**Protein content of primary human brain astrocytes 24 hours after SARS-CoV-2 exposure (rows 1–372 of 5581)**

Primary astrocytes from healthy human brain cortex were exposed to SARS-CoV-2 (isolate USA-WI1/2020) at a multiplicity of infection of 1 and harvested a day later. The study describes replication of the virus in these cells as limited. Whole-cell proteins were measured by TMTpro isobaric-tag mass spectrometry.

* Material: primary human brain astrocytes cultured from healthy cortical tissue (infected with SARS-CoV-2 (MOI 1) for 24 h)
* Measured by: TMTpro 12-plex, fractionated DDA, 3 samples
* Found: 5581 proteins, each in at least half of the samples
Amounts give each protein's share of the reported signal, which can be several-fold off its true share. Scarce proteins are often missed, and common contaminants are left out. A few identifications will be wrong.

Vimentin (VIM): 2.7%; Myosin-9 (MYH9): 1.9%; Filamin-A (FLNA): 1.2%; Plectin (PLEC): 1.2%; Neuroblast differentiation-associated protein AHNAK (AHNAK): 1.1%; Endoplasmic reticulum chaperone BiP (HSPA5): 0.96%; Actin, cytoplasmic 1 (ACTB): 0.87%; Caldesmon (CALD1): 0.78%; Annexin A2 (ANXA2): 0.75%.
Protein disulfide-isomerase (P4HB): 0.71%; Protein disulfide-isomerase A3 (PDIA3): 0.7%; Calreticulin (CALR): 0.7%; Endoplasmin (HSP90B1): 0.67%; Prelamin-A/C (LMNA): 0.66%; Glyceraldehyde-3-phosphate dehydrogenase (GAPDH): 0.63%; Filamin-B (FLNB): 0.59%; 60 kDa heat shock protein, mitochondrial (HSPD1): 0.55%; Nucleophosmin (NPM1): 0.54%.
Fibronectin (FN1): 0.53%; Cytoskeleton-associated protein 4 (CKAP4): 0.46%; ATP synthase F(1) complex subunit alpha, mitochondrial (ATP5F1A): 0.42%; Filamin-C (FLNC): 0.41%; Vinculin (VCL): 0.39%; Spectrin alpha chain, non-erythrocytic 1 (SPTAN1): 0.39%; Protein disulfide-isomerase A4 (PDIA4): 0.38%; Nucleolin (NCL): 0.37%; Pyruvate kinase PKM (PKM): 0.37%.
Superoxide dismutase [Mn], mitochondrial (SOD2): 0.35%; Annexin A6 (ANXA6): 0.34%; Heterogeneous nuclear ribonucleoprotein U (HNRNPU): 0.32%; Ribosome-binding protein 1 (RRBP1): 0.32%; Alpha-actinin-4 (ACTN4): 0.31%; Cytoplasmic dynein 1 heavy chain 1 (DYNC1H1): 0.29%; Alpha-actinin-1 (ACTN1): 0.29%; Spectrin beta chain, non-erythrocytic 1 (SPTBN1): 0.28%; Peptidyl-prolyl cis-trans isomerase B (PPIB): 0.28%.
Peptidyl-prolyl cis-trans isomerase A (PPIA): 0.28%; Talin-1 (TLN1): 0.28%; Calnexin (CANX): 0.27%; Heterogeneous nuclear ribonucleoproteins A2/B1 (HNRNPA2B1): 0.27%; Kinectin (KTN1): 0.26%; Serpin H1 (SERPINH1): 0.26%; Stress-70 protein, mitochondrial (HSPA9): 0.25%; DNA-dependent protein kinase catalytic subunit (PRKDC): 0.24%; Myoferlin (MYOF): 0.24%.
Alpha-enolase (ENO1): 0.23%; Procollagen-lysine,2-oxoglutarate 5-dioxygenase 2 (PLOD2): 0.23%; Glucosidase 2 subunit beta (PRKCSH): 0.23%; Microtubule-associated protein 1B (MAP1B): 0.22%; Heterogeneous nuclear ribonucleoproteins C1/C2 (HNRNPC): 0.22%; Histone H4 (H4C1): 0.22%; Reticulocalbin-1 (RCN1): 0.21%; Heterogeneous nuclear ribonucleoprotein M (HNRNPM): 0.21%; Heat shock cognate 71 kDa protein (HSPA8): 0.21%.
Nestin (NES): 0.21%; Heterogeneous nuclear ribonucleoprotein A3 (HNRNPA3): 0.21%; Triosephosphate isomerase (TPI1): 0.21%; Heterogeneous nuclear ribonucleoprotein A1 (HNRNPA1): 0.21%; ATP synthase F(1) complex subunit beta, mitochondrial (ATP5F1B): 0.2%; Phosphoglycerate kinase 1 (PGK1): 0.2%; Small ribosomal subunit protein eS19 (RPS19): 0.2%; Myosin-10 (MYH10): 0.2%; Transketolase (TKT): 0.2%.
10 kDa heat shock protein, mitochondrial (HSPE1): 0.19%; MICOS complex subunit MIC60 (IMMT): 0.19%; Annexin A1 (ANXA1): 0.19%; Glial fibrillary acidic protein (GFAP): 0.19%; Histone H1.5 (H1-5): 0.19%; Heat shock protein HSP 90-beta (HSP90AB1): 0.19%; Prolow-density lipoprotein receptor-related protein 1 (LRP1): 0.19%; Elongation factor 2 (EEF2): 0.18%; Hypoxia up-regulated protein 1 (HYOU1): 0.18%.
Transitional endoplasmic reticulum ATPase (VCP): 0.18%; Trifunctional enzyme subunit alpha, mitochondrial (HADHA): 0.18%; Dolichyl-diphosphooligosaccharide--protein glycosyltransferase subunit 1 (RPN1): 0.18%; Basement membrane-specific heparan sulfate proteoglycan core protein (HSPG2): 0.18%; Clathrin heavy chain 1 (CLTC): 0.18%; Tenascin (TNC): 0.17%; Integrin beta-1 (ITGB1): 0.17%; Cathepsin D (CTSD): 0.17%; Transgelin (TAGLN): 0.17%.
Integrin alpha-V (ITGAV): 0.17%; Microtubule-associated protein 4 (MAP4): 0.17%; Galectin-1 (LGALS1): 0.17%; Lamin-B2 (LMNB2): 0.17%; Supervillin (SVIL): 0.17%; Non-selective voltage-gated ion channel VDAC1 (VDAC1): 0.16%; Tropomyosin alpha-4 chain (TPM4): 0.16%; L-lactate dehydrogenase B chain (LDHB): 0.16%; Interleukin enhancer-binding factor 3 (ILF3): 0.16%.
Lupus La protein (SSB): 0.15%; Annexin A5 (ANXA5): 0.15%; Heat shock protein HSP 90-alpha (HSP90AA1): 0.15%; B-cell receptor-associated protein 31 (BCAP31): 0.15%; Nucleoprotein TPR (TPR): 0.15%; Malate dehydrogenase, mitochondrial (MDH2): 0.15%; Stress-induced-phosphoprotein 1 (STIP1): 0.15%; Hexokinase-1 (HK1): 0.15%; Transaldolase (TALDO1): 0.15%.
Large ribosomal subunit protein uL3 (RPL3): 0.14%; Cation-independent mannose-6-phosphate receptor (IGF2R): 0.14%; WD repeat-containing protein 1 (WDR1): 0.14%; Solute carrier family 25 member 3 (SLC25A3): 0.14%; Moesin (MSN): 0.14%; Prohibitin-2 (PHB2): 0.14%; Leucine-rich PPR motif-containing protein, mitochondrial (LRPPRC): 0.14%; Peptidyl-prolyl cis-trans isomerase FKBP10 (FKBP10): 0.14%; Fructose-bisphosphate aldolase A (ALDOA): 0.14%.
Ras GTPase-activating-like protein IQGAP1 (IQGAP1): 0.14%; LIM domain and actin-binding protein 1 (LIMA1): 0.14%; Non-selective voltage-gated ion channel VDAC2 (VDAC2): 0.14%; Elongation factor 1-alpha 1 (EEF1A1): 0.13%; Tropomyosin alpha-1 chain (TPM1): 0.13%; Splicing factor, proline- and glutamine-rich (SFPQ): 0.13%; Lamin-B1 (LMNB1): 0.13%; Prohibitin 1 (PHB1): 0.13%; Ubiquitin-like modifier-activating enzyme 1 (UBA1): 0.13%.
Neutral alpha-glucosidase AB (GANAB): 0.13%; Microtubule-actin cross-linking factor 1, isoforms 1/2/3/4/5 (MACF1): 0.13%; Heterogeneous nuclear ribonucleoprotein K (HNRNPK): 0.12%; Nucleoside diphosphate kinase B (NME2): 0.12%; Thioredoxin domain-containing protein 5 (TXNDC5): 0.12%; Calponin-1 (CNN1): 0.12%; Interleukin enhancer-binding factor 2 (ILF2): 0.12%; Peroxisomal multifunctional enzyme type 2 (HSD17B4): 0.12%; Calponin-2 (CNN2): 0.12%.
X-ray repair cross-complementing protein 6 (XRCC6): 0.12%; Large ribosomal subunit protein eL6 (RPL6): 0.12%; Calumenin (CALU): 0.11%; Sodium/potassium-transporting ATPase subunit alpha-1 (ATP1A1): 0.11%; Matrin-3 (MATR3): 0.11%; Large ribosomal subunit protein uL4 (RPL4): 0.11%; Sarcoplasmic/endoplasmic reticulum calcium ATPase 2 (ATP2A2): 0.11%; Staphylococcal nuclease domain-containing protein 1 (SND1): 0.11%; Small ribosomal subunit protein uS4 (RPS9): 0.11%.
Transcription intermediary factor 1-beta (TRIM28): 0.11%; Aconitate hydratase, mitochondrial (ACO2): 0.11%; Golgi apparatus protein 1 (GLG1): 0.11%; Large ribosomal subunit protein uL18 (RPL5): 0.11%; Small ribosomal subunit protein uS5 (RPS2): 0.11%; Catenin alpha-1 (CTNNA1): 0.11%; Non-POU domain-containing octamer-binding protein (NONO): 0.11%; Glutamate dehydrogenase 1, mitochondrial (GLUD1): 0.11%; Prolyl 4-hydroxylase subunit alpha-1 (P4HA1): 0.11%.
Unconventional myosin-Ib (MYO1B): 0.11%; Vigilin (HDLBP): 0.11%; Heterogeneous nuclear ribonucleoprotein D0 (HNRNPD): 0.11%; UDP-glucose:glycoprotein glucosyltransferase 1 (UGGT1): 0.11%; Small ribosomal subunit protein eS1 (RPS3A): 0.11%; 26S proteasome non-ATPase regulatory subunit 2 (PSMD2): 0.11%; Elongation factor Tu, mitochondrial (TUFM): 0.11%; T-complex protein 1 subunit theta (CCT8): 0.1%; Profilin-1 (PFN1): 0.1%.
Myosin light polypeptide 6 (MYL6): 0.1%; Large ribosomal subunit protein uL1 (RPL10A): 0.1%; Enoyl-CoA hydratase, mitochondrial (ECHS1): 0.1%; Small ribosomal subunit protein RACK1 (RACK1): 0.1%; 14-3-3 protein epsilon (YWHAE): 0.1%; Collagen alpha-1(I) chain (COL1A1): 0.1%; Reticulon-4 (RTN4): 0.1%; ATP synthase peripheral stalk subunit d, mitochondrial (ATP5PD): 0.1%; Heterogeneous nuclear ribonucleoprotein Q (SYNCRIP): 0.1%.
Heterogeneous nuclear ribonucleoprotein A/B (HNRNPAB): 0.1%; T-complex protein 1 subunit epsilon (CCT5): 0.1%; Tropomyosin alpha-3 chain (TPM3): 0.1%; PDZ and LIM domain protein 4 (PDLIM4): 0.099%; Plasminogen activator inhibitor 1 (SERPINE1): 0.098%; Histone H2A type 2-C (H2AC20): 0.098%; Aspartate aminotransferase, mitochondrial (GOT2): 0.098%; Palladin (PALLD): 0.097%; GTP:AMP phosphotransferase AK3, mitochondrial (AK3): 0.096%.
Major vault protein (MVP): 0.095%; Importin subunit beta-1 (KPNB1): 0.094%; Ankycorbin (RAI14): 0.093%; Small ribosomal subunit protein uS17 (RPS11): 0.093%; Ezrin (EZR): 0.093%; Adenylyl cyclase-associated protein 1 (CAP1): 0.092%; Protein PML (PML): 0.091%; T-complex protein 1 subunit beta (CCT2): 0.091%; Calponin-3 (CNN3): 0.091%.
Large ribosomal subunit protein eL19 (RPL19): 0.09%; Large ribosomal subunit protein uL30 (RPL7): 0.09%; Small ribosomal subunit protein uS3 (RPS3): 0.089%; Interferon-induced GTP-binding protein Mx1 (MX1): 0.089%; Peroxiredoxin-6 (PRDX6): 0.088%; 14-3-3 protein zeta/delta (YWHAZ): 0.088%; ATP synthase peripheral stalk subunit OSCP, mitochondrial (ATP5PO): 0.087%; Large ribosomal subunit protein uL24 (RPL26): 0.087%; Leucine-rich repeat-containing protein 59 (LRRC59): 0.087%.
Synemin (SYNM): 0.087%; ATP-dependent RNA helicase A (DHX9): 0.087%; Nexilin (NEXN): 0.086%; Trifunctional enzyme subunit beta, mitochondrial (HADHB): 0.086%; Peroxiredoxin-1 (PRDX1): 0.086%; Transgelin-2 (TAGLN2): 0.085%; Src substrate cortactin (CTTN): 0.085%; Drebrin (DBN1): 0.085%; Eukaryotic translation initiation factor 5A-1 (EIF5A): 0.084%.
Cytochrome c oxidase subunit 4 isoform 1, mitochondrial (COX4I1): 0.084%; Aspartyl/asparaginyl beta-hydroxylase (ASPH): 0.084%; Elongation factor 1-beta (EEF1B2): 0.083%; CD44 antigen (CD44): 0.083%; Dihydrolipoyl dehydrogenase, mitochondrial (DLD): 0.083%; Eukaryotic translation initiation factor 3 subunit A (EIF3A): 0.083%; Plastin-3 (PLS3): 0.083%; Integrin alpha-3 (ITGA3): 0.082%; Electron transfer flavoprotein subunit beta (ETFB): 0.082%.
Large ribosomal subunit protein eL8 (RPL7A): 0.082%; Alpha-2-macroglobulin receptor-associated protein (LRPAP1): 0.082%; Protein disulfide-isomerase A6 (PDIA6): 0.082%; Small ribosomal subunit protein eS6 (RPS6): 0.081%; Splicing factor 3B subunit 1 (SF3B1): 0.081%; Eukaryotic translation initiation factor 4 gamma 1 (EIF4G1): 0.081%; Pre-mRNA-processing-splicing factor 8 (PRPF8): 0.081%; Small ribosomal subunit protein eS25 (RPS25): 0.08%; Cofilin-1 (CFL1): 0.08%.
Laminin subunit beta-1 (LAMB1): 0.079%; Delta-1-pyrroline-5-carboxylate synthase (ALDH18A1): 0.079%; LIM domain only protein 7 (LMO7): 0.079%; Voltage-dependent calcium channel subunit alpha-2/delta-1 (CACNA2D1): 0.079%; Citrate synthase, mitochondrial (CS): 0.078%; Endoplasmic reticulum resident protein 29 (ERP29): 0.078%; A-kinase anchor protein 12 (AKAP12): 0.078%; Splicing factor 3B subunit 2 (SF3B2): 0.077%; Cathepsin B (CTSB): 0.077%.
Vesicle-associated membrane protein-associated protein A (VAPA): 0.077%; ATP-citrate synthase (ACLY): 0.077%; Splicing factor 3B subunit 3 (SF3B3): 0.077%; Myosin light chain kinase, smooth muscle (MYLK): 0.076%; Heterogeneous nuclear ribonucleoprotein L (HNRNPL): 0.076%; Phosphoglycerate mutase 1 (PGAM1): 0.076%; Cell surface glycoprotein MUC18 (MCAM): 0.076%; Basigin (BSG): 0.076%; Endothelin-converting enzyme 1 (ECE1): 0.076%.
Small ribosomal subunit protein eS17 (RPS17): 0.076%; Transforming growth factor-beta-induced protein ig-h3 (TGFBI): 0.076%; 5'-nucleotidase (NT5E): 0.076%; X-ray repair cross-complementing protein 5 (XRCC5): 0.075%; T-complex protein 1 subunit gamma (CCT3): 0.075%; Nuclear mitotic apparatus protein 1 (NUMA1): 0.075%; Large ribosomal subunit protein uL23 (RPL23A): 0.075%; Protein phosphatase 1 regulatory subunit 12A (PPP1R12A): 0.074%; Serine hydroxymethyltransferase, mitochondrial (SHMT2): 0.074%.
Very long-chain specific acyl-CoA dehydrogenase, mitochondrial (ACADVL): 0.074%; Caveolae-associated protein 1 (CAVIN1): 0.073%; Elongation factor 1-gamma (EEF1G): 0.073%; Bifunctional glutamate/proline--tRNA ligase (EPRS1): 0.073%; Isocitrate dehydrogenase [NADP], mitochondrial (IDH2): 0.073%; DNA damage-binding protein 1 (DDB1): 0.073%; Small ribosomal subunit protein uS15 (RPS13): 0.073%; Large ribosomal subunit protein eL15 (RPL15): 0.073%; T-complex protein 1 subunit eta (CCT7): 0.072%.
Dihydropyrimidinase-related protein 3 (DPYSL3): 0.072%; NADH-ubiquinone oxidoreductase 75 kDa subunit, mitochondrial (NDUFS1): 0.072%; T-complex protein 1 subunit alpha (TCP1): 0.072%; Small ribosomal subunit protein uS7 (RPS5): 0.072%; Serine/arginine-rich splicing factor 3 (SRSF3): 0.071%; Heterogeneous nuclear ribonucleoprotein D-like (HNRNPDL): 0.071%; SERPINE1 mRNA-binding protein 1 (SERBP1): 0.07%; RNA-binding motif protein, X chromosome (RBMX): 0.07%; Bcl-2-associated transcription factor 1 (BCLAF1): 0.07%.
T-complex protein 1 subunit delta (CCT4): 0.07%; Thioredoxin-dependent peroxide reductase, mitochondrial (PRDX3): 0.069%; NAD(P) transhydrogenase, mitochondrial (NNT): 0.069%; Double-stranded RNA-specific adenosine deaminase (ADAR): 0.069%; Sterol carrier protein 2 (SCP2): 0.069%; Septin-9 (SEPTIN9): 0.068%; Far upstream element-binding protein 1 (FUBP1): 0.068%; T-complex protein 1 subunit zeta (CCT6A): 0.067%; Adipocyte plasma membrane-associated protein (APMAP): 0.067%.
Large ribosomal subunit protein eL13 (RPL13): 0.067%; Poly [ADP-ribose] polymerase 1 (PARP1): 0.066%; 26S proteasome non-ATPase regulatory subunit 11 (PSMD11): 0.066%; Ferritin heavy chain (FTH1): 0.066%; Mesencephalic astrocyte-derived neurotrophic factor (MANF): 0.066%; Caprin-1 (CAPRIN1): 0.066%; Fumarate hydratase, mitochondrial (FH): 0.066%; Unconventional myosin-Ic (MYO1C): 0.065%; Large ribosomal subunit protein uL2 (RPL8): 0.065%.
Aldehyde dehydrogenase X, mitochondrial (ALDH1B1): 0.065%; Proteasome activator complex subunit 1 (PSME1): 0.065%; U5 small nuclear ribonucleoprotein 200 kDa helicase (SNRNP200): 0.065%; Dolichyl-diphosphooligosaccharide--protein glycosyltransferase 48 kDa subunit (DDOST): 0.065%; Protein S100-A10 (S100A10): 0.065%; C-type mannose receptor 2 (MRC2): 0.064%; Glycogen phosphorylase, brain form (PYGB): 0.064%; Caveolin-1 (CAV1): 0.064%; Inhibitor of nuclear factor kappa-B kinase-interacting protein (IKBIP): 0.064%.
Acetyl-CoA acetyltransferase, mitochondrial (ACAT1): 0.064%; Catenin delta-1 (CTNND1): 0.064%; Laminin subunit gamma-1 (LAMC1): 0.063%; Mitochondrial import receptor subunit TOM70 (TOMM70): 0.063%; Endoplasmic reticulum resident protein 44 (ERP44): 0.063%; Procollagen-lysine,2-oxoglutarate 5-dioxygenase 1 (PLOD1): 0.062%; Heterogeneous nuclear ribonucleoprotein R (HNRNPR): 0.062%; Collagen alpha-2(I) chain (COL1A2): 0.062%; Golgin subfamily B member 1 (GOLGB1): 0.062%.
L-lactate dehydrogenase A chain (LDHA): 0.062%; Cytochrome b-c1 complex subunit 2, mitochondrial (UQCRC2): 0.062%; MICOS complex subunit MIC19 (CHCHD3): 0.062%; Heat shock 70 kDa protein 4 (HSPA4): 0.061%; N-acetylglucosamine-6-sulfatase (GNS): 0.061%; 26S proteasome non-ATPase regulatory subunit 1 (PSMD1): 0.061%; Transmembrane emp24 domain-containing protein 10 (TMED10): 0.06%; Heterogeneous nuclear ribonucleoprotein U-like protein 2 (HNRNPUL2): 0.06%; U1 small nuclear ribonucleoprotein 70 kDa (SNRNP70): 0.06%.
Cullin-associated NEDD8-dissociated protein 1 (CAND1): 0.06%; Peptidyl-prolyl cis-trans isomerase FKBP9 (FKBP9): 0.06%; Prolyl 4-hydroxylase subunit alpha-2 (P4HA2): 0.06%; Protein AHNAK2 (AHNAK2): 0.06%; Succinate dehydrogenase [ubiquinone] iron-sulfur subunit, mitochondrial (SDHB): 0.059%; Far upstream element-binding protein 2 (KHSRP): 0.059%; Pyruvate dehydrogenase E1 component subunit alpha, somatic form, mitochondrial (PDHA1): 0.059%; Mitochondrial proton/calcium exchanger protein (LETM1): 0.059%; Presequence protease, mitochondrial (PITRM1): 0.059%.
Zyxin (ZYX): 0.059%; Parkinson disease protein 7 (PARK7): 0.059%; LIM and SH3 domain protein 1 (LASP1): 0.058%; Splicing factor 3A subunit 1 (SF3A1): 0.058%; Heat shock protein beta-1 (HSPB1): 0.058%; Lon protease homolog, mitochondrial (LONP1): 0.058%; Lysosome membrane protein 2 (SCARB2): 0.058%; 26S proteasome regulatory subunit 6A (PSMC3): 0.058%; Receptor expression-enhancing protein 5 (REEP5): 0.058%.
Fascin (FSCN1): 0.058%; Annexin A11 (ANXA11): 0.058%; Vesicular integral-membrane protein VIP36 (LMAN2): 0.057%; Fatty acid synthase (FASN): 0.057%; Amino acid transporter heavy chain SLC3A2 (SLC3A2): 0.057%; DNA topoisomerase 1 (TOP1): 0.057%; Delta-1-pyrroline-5-carboxylate dehydrogenase, mitochondrial (ALDH4A1): 0.057%; Thyroid hormone receptor-associated protein 3 (THRAP3): 0.057%; Peptidyl-prolyl cis-trans isomerase FKBP3 (FKBP3): 0.057%.
Annexin A4 (ANXA4): 0.056%; High mobility group protein B1 (HMGB1): 0.056%; Large ribosomal subunit protein uL11 (RPL12): 0.056%; Non-selective voltage-gated ion channel VDAC3 (VDAC3): 0.055%; SPARC (SPARC): 0.055%; PDZ and LIM domain protein 7 (PDLIM7): 0.055%; 3-ketoacyl-CoA thiolase, mitochondrial (ACAA2): 0.055%; High mobility group protein HMG-I/HMG-Y (HMGA1): 0.055%; Collagen alpha-1(VI) chain (COL6A1): 0.055%.
ATP-dependent RNA helicase DDX1 (DDX1): 0.055%; Large ribosomal subunit protein eL28 (RPL28): 0.054%; Myosin phosphatase Rho-interacting protein (MPRIP): 0.054%; Protein-glutamine gamma-glutamyltransferase 2 (TGM2): 0.054%; Small ribosomal subunit protein eS7 (RPS7): 0.054%; V-type proton ATPase catalytic subunit A (ATP6V1A): 0.054%; Hepatoma-derived growth factor (HDGF): 0.054%; Mannosyl-oligosaccharide glucosidase (MOGS): 0.054%; Collagen alpha-1(XVIII) chain (COL18A1): 0.054%.
Serine/arginine-rich splicing factor 1 (SRSF1): 0.054%; Thioredoxin (TXN): 0.054%; ATP synthase F(1) complex subunit gamma, mitochondrial (ATP5F1C): 0.054%; Signal transducer and activator of transcription 1-alpha/beta (STAT1): 0.053%; Large ribosomal subunit protein eL21 (RPL21): 0.053%; Succinate dehydrogenase [ubiquinone] flavoprotein subunit, mitochondrial (SDHA): 0.053%; Peroxiredoxin-4 (PRDX4): 0.053%; Extended synaptotagmin-1 (ESYT1): 0.053%; Proliferation-associated protein 2G4 (PA2G4): 0.053%.
Protein ERGIC-53 (LMAN1): 0.053%; Glucose-6-phosphate 1-dehydrogenase (G6PD): 0.053%; Ras-related protein Rab-7a (RAB7A): 0.053%; Isoleucine--tRNA ligase, mitochondrial (IARS2): 0.053%; Small ribosomal subunit protein eS4, X isoform (RPS4X): 0.053%; Large ribosomal subunit protein eL31 (RPL31): 0.053%; ADP/ATP translocase 2 (SLC25A5): 0.053%; Nicotinamide phosphoribosyltransferase (NAMPT): 0.053%; Transmembrane protein 43 (TMEM43): 0.053%.
NADH-cytochrome b5 reductase 3 (CYB5R3): 0.052%; Coatomer subunit alpha (COPA): 0.052%; Serine/threonine-protein phosphatase 2A 65 kDa regulatory subunit A alpha isoform (PPP2R1A): 0.052%.

Cytoskeletal proteins such as vimentin, myosin-9, filamins and plectin dominate the top ranks, together with ER chaperones (BiP, calreticulin, endoplasmin and protein disulfide-isomerases). Mitochondrial superoxide dismutase SOD2, which is induced by inflammatory signalling, is among the fifty most abundant proteins.